Small molecules swabbed from surfaces of a shared apartment

Surfaces around an apartment shared by roommates were wiped with swabs prewashed in 50% ethanol. The extracts were analysed by liquid chromatography with data-dependent tandem mass spectrometry, and compounds were identified by matching fragment spectra to public libraries. Such surface swabs pick up material left by the occupants, their food and personal-care products, and the building materials and furnishings.

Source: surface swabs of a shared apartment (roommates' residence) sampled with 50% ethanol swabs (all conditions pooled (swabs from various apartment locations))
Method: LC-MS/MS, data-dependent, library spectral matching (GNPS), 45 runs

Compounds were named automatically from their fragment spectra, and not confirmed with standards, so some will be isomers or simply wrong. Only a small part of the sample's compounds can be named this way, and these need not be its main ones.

Syringic acid: found in 37 of 45 runs; Azelaic acid: found in 22 of 45 runs; Coniferyl aldehyde: found in 19 of 45 runs; Piperine: found in 14 of 45 runs; Phenylacetylglutamine: found in 9 of 45 runs; Dexpanthenol: found in 5 of 45 runs; 1,4a-Dimethyl-9-oxo-7-propan-2-yl-3,4,10,10a-tetrahydro-2H-phenanthrene-1-carboxylic acid: found in 3 of 45 runs; N-Formylkynurenine: found in 3 of 45 runs.

Several of the matched compounds point to wood and other plant materials: syringic acid and coniferyl aldehyde are lignin-derived phenolics, and the oxidized abietane acid is typical of pine resin. Others trace to daily life, including piperine from black pepper, dexpanthenol used in skin and hair products, and phenylacetylglutamine, a human gut-microbial metabolite excreted in urine. Library matches without standards are tentative, and the origin of each compound on a given surface is inferred, not measured.